== ABCB7, Uncharacterized protein in Gallus gallus [E1C0W9] ==

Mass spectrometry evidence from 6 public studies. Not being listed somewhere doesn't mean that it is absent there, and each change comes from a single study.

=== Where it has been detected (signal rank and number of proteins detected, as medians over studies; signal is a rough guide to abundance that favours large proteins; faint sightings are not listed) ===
liver — no. 1100 of 5300 (1 study)
midbrain — no. 2000 of 5800 (1 study)
DT40 cells — no. 2200 of 5100 (2 studies, 2000 to 2300)
chondrogenic micromass culture — no. 3200 of 5900 (1 study)

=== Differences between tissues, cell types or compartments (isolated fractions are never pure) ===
Gallus gallus embryo cells; migrasomes (trypsin) vs cell body: 1.7x higher (n=2)